## Sus scrofa MAP1A – Microtubule associated protein 1A [A0A287AYD5]

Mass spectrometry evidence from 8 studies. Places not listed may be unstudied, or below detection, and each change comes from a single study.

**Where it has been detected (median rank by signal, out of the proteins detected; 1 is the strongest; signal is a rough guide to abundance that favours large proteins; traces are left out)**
cerebral cortex	#60 of 4600 (1 study)
caudate nucleus	#91 of 5100 (1 study)
granulosa cells	#660 of 4300 (1 study)
endometrium	#1400 of 5100 (1 study)
pituitary gland	#1700 of 6400 (1 study)
left atrium	#1700 of 5200 (1 study)
right atrium	#1700 of 5200 (1 study)
left ventricle	#2200 of 5000 (1 study)
right ventricle	#2500 of 5000 (1 study)
lung	#3000 of 4600 (1 study)

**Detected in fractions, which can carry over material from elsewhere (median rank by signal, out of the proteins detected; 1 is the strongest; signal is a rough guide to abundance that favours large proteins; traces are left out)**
artery, decellularized extracellular matrix	#560 of 2400 (1 study)

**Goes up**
skeletal muscle (tibialis cranialis) of 3.5-month-old pigs | Duchenne muscular dystrophy model (DMD exon 52 deletion) vs wild type | quantified only in DMD (n=3)